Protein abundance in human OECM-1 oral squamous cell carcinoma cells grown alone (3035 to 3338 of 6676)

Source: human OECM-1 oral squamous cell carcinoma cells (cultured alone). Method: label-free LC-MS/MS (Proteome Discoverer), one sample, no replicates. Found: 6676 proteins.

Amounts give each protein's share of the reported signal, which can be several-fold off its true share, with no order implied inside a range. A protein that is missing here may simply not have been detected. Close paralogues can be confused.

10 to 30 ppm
- AAGAB
- AATF
- ACTR1B
- ADGRE5
- AFAP1
- AFG2B
- AGO2
- AKAP1
- AKAP8L
- ALG5
- ALPP
- ANAPC1
- ANO6
- APP
- APTX
- ARFGAP3
- ARHGAP10
- ARHGAP45
- ARHGEF1
- ARMC10
- ASAH1
- ATG9A
- ATP6V1D
- ATPAF1
- BCAR3
- BCAT2
- BCL2L13
- BNIP1
- BRCC3
- C11orf98
- C9orf78
- CASP8
- CCDC25
- CCDC43
- CCNA2
- CCNK
- CDK4
- CDK6
- CDKN2AIP
- CEBPB
- CENPE
- CEP85
- CERS2
- CERT1
- CFAP298
- CGGBP1
- CHD8
- CHM
- CHMP2B
- CIT
- CLDN4
- CLNS1A
- CMIP
- CNOT11
- COA7
- COG1
- COG5
- COMMD4
- COPS7B
- CORO7
- COX20
- CRYBG2
- CRYZL1
- CTSL
- CTU2
- CZIB
- DBR1
- DCTN6
- DDX3Y
- DHRS1
- DHX35
- DIS3L2
- DLGAP5
- DNAJC19
- DNAJC5
- DPH2
- DPM3
- DYNLL2
- EARS2
- EBP
- ECSIT
- EDC3
- EHMT1
- EIF1AD
- EIPR1
- ELF3
- ELMO2
- ELOA
- ELP4
- EMC4
- ERCC2
- FIS1
- FOCAD
- FOXRED1
- FPGS
- GABPA
- GADD45GIP1
- GAK
- GATD1
- GCC2
- GFM2
- GGCX
- GINS2
- GINS3
- GINS4
- GLRX5
- GMPR2
- H1-2
- H2AC21
- HGH1
- HIF1AN
- HOOK3
- HSPA13
- IBA57
- IMP3
- IMPA1
- INCENP
- INPP4B
- INPPL1
- IRF2BPL
- ITGA6
- ITGB4
- ITPRID2
- JAK1
- JPT2
- KIF1C
- LIG1
- LLGL1
- LPCAT4
- LRRC14
- LRSAM1
- LSM8
- MAEA
- MAP2K4
- MBOAT7
- MCAT
- MDC1
- ME2
- MECR
- MED1
- MED14
- MED15
- MED17
- MED18
- MED27
- MIA2
- MICU2
- MIX23
- MKLN1
- MNAT1
- MPDU1
- MPRIP
- MRPL20
- MRPL21
- MRPS16
- MRPS28
- MTARC2
- MTM1
- MYO1D
- NCBP3
- NCOR1
- NDUFA12
- NDUFA4
- NDUFA5
- NDUFA6
- NDUFAF1
- NDUFAF7
- NDUFB7
- NDUFS5
- NDUFV2
- NEDD8
- NEMF
- NEU1
- NFYC
- NGDN
- NME3
- NMI
- NMRAL1
- NMT2
- NOL6
- NOTCH2
- NSUN4
- NT5C3B
- NUB1
- NUDT16
- NUP62
- NUSAP1
- OGFOD3
- ORC5
- OSBPL3
- OSBPL8
- OSMR
- PAAF1
- PAK4
- PALM2AKAP2
- PANK4
- PARP14
- PAXX
- PBRM1
- PCBP3
- PCM1
- PFKM
- PHKA2
- PI4KB
- PIK3C2A
- PIK3R4
- PIP4K2A
- PLBD2
- PLD3
- PLEK2
- PLEKHF2
- PM20D2
- PNKP
- POFUT2
- POLA2
- POLE3
- POLR3B
- PON2
- PPFIBP1
- PPIL3
- PPWD1
- PRC1
- PREB
- PTTG1IP
- PXMP2
- QPCTL
- QTRT2
- RAB5B
- RABEPK
- RBBP9
- RBM42
- RBM7
- RCL1
- REXO4
- RGS10
- RHOT2
- RIMOC1
- RIN1
- RIOK1
- RIPK1
- RPIA
- RPS27L
- RRAGC
- SBNO1
- SCAMP1
- SCLY
- SCYL2
- SDF2
- SDF2L1
- SDF4
- SF3B5
- SFSWAP
- SFXN3
- SH3BP1
- SIRT1
- SLC29A1
- SLC35A4
- SMAD3
- SMG8
- SMYD5
- SNX15
- SRGAP1
- STK26
- STX4
- STX6
- STX7
- SUMO1
- TCF25
- TDP2
- TFB1M
- THOC7
- TIMMDC1
- TIMP1
- TMED8
- TMEM165
- TMEM97
- TMX3
- TPRKB
- TRIOBP
- TRRAP
- TSEN34
- TTC1
- UBE2G1
- UBL5
- UBR2
- URGCP
- USP19
- USP53
- UTP14A
- VMA21
- VPS11
- VPS33B
- VPS37B
- WASF2
- WASL
- WFS1
- WWC1
- XIAP
- YRDC
- YTHDC1
- ZC3H18
- ZCCHC8
- ZNF185
- ZWILCH